Myxococcus xanthus MXAN_5122 (Spermine/spermidine synthase family protein)

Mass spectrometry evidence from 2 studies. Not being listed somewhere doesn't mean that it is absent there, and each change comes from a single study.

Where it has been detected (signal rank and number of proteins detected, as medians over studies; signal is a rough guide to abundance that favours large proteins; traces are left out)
- cultured cells — #2400 of 4500 (2 studies, 2300 to 2400)

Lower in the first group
- ddiA deletion vs wild type [exponentially growing suspension cultures of Myxococcus xanthus DK1622 in CTT medium]: 1.6x (n=4)
- ddiA deletion vs wild type, both treated with mitomycin C for 5 h [exponentially growing suspension cultures of Myxococcus xanthus DK1622 in CTT medium]: 1.9x (n=4)